GAD1 Glutamate decarboxylase, Saccharomyces cerevisiae

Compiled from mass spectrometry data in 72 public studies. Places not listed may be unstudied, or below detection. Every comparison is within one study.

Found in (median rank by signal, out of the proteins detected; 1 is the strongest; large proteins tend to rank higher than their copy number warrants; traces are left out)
- colonies — no. 630 of 2500 (1 study)
- meiotic cells — no. 740 of 2600 (1 study)
- cultured cells — no. 930 of 3100 (63 studies, middle half 680 to 1300)

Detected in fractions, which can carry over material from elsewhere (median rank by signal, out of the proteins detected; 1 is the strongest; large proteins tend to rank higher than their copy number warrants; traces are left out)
- cultured cells, soluble fraction — no. 760 of 2700 (1 study)

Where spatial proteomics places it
- cytosol — yeast cells

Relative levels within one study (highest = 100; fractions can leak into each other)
- fractions of cultured cells: whole 100, crude membranes 32, ER membranes, Rtn1 immunoisolation 29, carbonate-washed membranes 26

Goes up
- tunicamycin (4 h) vs untreated, in wild-type Saccharomyces cerevisiae cells grown in SCD medium: 21× (n=4)
- rpn4 deletion vs wild type, both untreated, in wild-type Saccharomyces cerevisiae cells grown in SCD medium: 5.4× (n=4)
- tunicamycin (4 h) vs untreated, in rpn4 deletion cells, in wild-type Saccharomyces cerevisiae cells grown in SCD medium: 5.7× (n=4)
- 37 °C for 30 min vs 25 °C, in soluble fraction of Saccharomyces cerevisiae cultures: 2.9× (n=6)
- 37 °C for 30 min then recovery at 25 °C vs 25 °C, in soluble fraction of Saccharomyces cerevisiae cultures: 5.6× (n=3)
- 42 °C for 30 min then recovery at 25 °C vs 25 °C, in soluble fraction of Saccharomyces cerevisiae cultures: 1.7× (n=3)
- 46 °C for 30 min vs 25 °C, in soluble fraction of Saccharomyces cerevisiae cultures: 2.2× (n=3)
- nitrogen limitation (C/N 30) vs carbon limitation, in Saccharomyces cerevisiae chemostat cultures at dilution rate 0.2 per hour: 1.8× (n=2)
- nitrogen limitation (C/N 50) vs carbon limitation, in Saccharomyces cerevisiae chemostat cultures at dilution rate 0.2 per hour: 2.6× (n=2)
- NatA knockout vs wild type, both grown on glycerol, in BY4741 yeast cells: 2.1× (n=3)
- heat stress 37 °C for 30 min vs 25 °C, both with bortezomib, in Saccharomyces cerevisiae cells in culture, treated with bortezomib: 3.8× (n=3)
- 42 °C for 60 min vs 25 °C, wild type, in Saccharomyces cerevisiae cells: 14× (n=3)
- 37 °C for 60 min vs 25 °C, wild type, in Saccharomyces cerevisiae cells: 7.4× (n=2)
- spe1 deletion vs wild type, both under 6 h nitrogen starvation, in Saccharomyces cerevisiae BY4741 yeast cells: 2.8× (n=4)
- 41°C for 4 h vs 25°C, in wild-type, in Saccharomyces cerevisiae BY4741 cells grown in YPD: 5.9× (n=3)
- heat stress (39 C) vs unstressed, in formaldehyde cross-linked total lysate (low-speed clarified) of Saccharomyces cerevisiae cells expressing Myc-tagged Tpk3: 2.8× (n=3)
- heat stress (39 C) vs unstressed, supernatant fraction, in high-speed sedimentation fractions of cross-linked lysate of Saccharomyces cerevisiae cells expressing Myc-tagged Tpk3: 2.2× (n=3)
- 2 h glycerol at 37°C vs glucose, wild type, in Saccharomyces cerevisiae BY4741 cells: 2.3× (n=4)
- desiccated and rehydrated soluble fraction vs total lysate, in clarified lysate of Saccharomyces cerevisiae BY4742 cells from log-phase culture: 1.6× (n=3)
- 8 mM DTT (2 h) vs untreated, in whole-cell homogenate of Saccharomyces cerevisiae (strain SSY122) cells grown in SCD medium: 7.6× (n=3)
- 2 ug/ml tunicamycin (3 h) vs untreated, in whole-cell homogenate of Saccharomyces cerevisiae (strain SSY122) cells grown in SCD medium: 6.7× (n=3)
- ethanol vs glucose as carbon source, wild type, in Saccharomyces cerevisiae cells: 4.2× (n=4)
- prior heat shock vs no heat shock, 1 h glucose starvation, in haploid Saccharomyces cerevisiae cells grown in SCD medium: 2× (n=4)
- prior heat shock vs no heat shock, 1 h glucose starvation with antimycin A, in haploid Saccharomyces cerevisiae cells grown in SCD medium: 1.7× (n=4)
- 37 °C vs 23 °C in wild type, in mitochondria isolated from Saccharomyces cerevisiae YPH499 cells: quantified only in WT 37 °C (n=4)

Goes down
- whi2 deletion vs wild type, in Saccharomyces cerevisiae P1 strain colonies grown 4 days on GMA medium: 1.8× (n=3)
- psr1 psr2 double deletion vs wild type, in Saccharomyces cerevisiae P1 strain colonies grown 4 days on GMA medium: 2.2× (n=3)
- glycerol-evolved clones vs parental strain, grown in the glycerol evolution medium, in diploid wine yeast Saccharomyces cerevisiae cultures grown in the glycerol evolution medium (glycerol, phenylalanine, threonine): 2.5× (n=3)
- Hsf1 depletion with Msn2/Msn4 deletion vs wild type, at 37 °C for 60 min, in Saccharomyces cerevisiae cells: 9.5× (n=3)
- Hsf1 depletion with Msn2/Msn4 deletion vs wild type, at 42 °C for 60 min, in Saccharomyces cerevisiae cells: 17× (n=3)
- Hsf1 depletion with Msn2/Msn4 deletion vs wild type, at 25 °C, in Saccharomyces cerevisiae cells: 15× (n=3)
- Hsf1 depletion with Msn2/Msn4 deletion vs control strain, at 37 °C for 30 min, in Saccharomyces cerevisiae anchor-away strain cells: 42× (n=3)
- Hsf1 depletion with Msn2/Msn4 deletion vs control strain, at 42 °C for 30 min, in Saccharomyces cerevisiae anchor-away strain cells: 62× (n=3)
- 2 h recovery vs YPE growth, wild type, in Saccharomyces cerevisiae cells: 1.9× (n=3)
- PAN3 deletion vs wild type, in Saccharomyces cerevisiae cells: 1.6× (n=4)
- rrp6 deletion vs wild type, both naive, in Saccharomyces cerevisiae BY4741 rrp6 deletion cells vs Saccharomyces cerevisiae BY4741 wild-type cells: 1.6× (n=4)
- pho81 deletion vs wild type, both under phosphate starvation, in Saccharomyces cerevisiae W303-derived yeast cells: 2.3× (n=3)
- atg13 pho81 double deletion vs wild type, both under phosphate starvation, in Saccharomyces cerevisiae W303-derived yeast cells: 2.1× (n=3)
- oleate vs glucose as carbon source, in whole cells of Saccharomyces cerevisiae strain BY4741: 2.3× (n=4)

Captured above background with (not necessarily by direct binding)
- GFP-Atg11 pull-down vs GFP alone, in anti-GFP pull-downs from phosphate-starved Saccharomyces cerevisiae cells: 2.4× (n=4)